== Pdia3 (Protein disulfide-isomerase), Cricetulus griseus [Q91Z81] ==

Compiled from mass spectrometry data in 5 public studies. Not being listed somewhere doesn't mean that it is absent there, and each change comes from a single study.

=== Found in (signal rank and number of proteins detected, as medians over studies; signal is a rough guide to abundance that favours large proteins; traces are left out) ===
- CHO-K1 cells: #130 of 910 (3 studies, 100 to 380)
- CHO cells: #170 of 1100 (1 study)
- V79 cells: #330 of 2200 (1 study)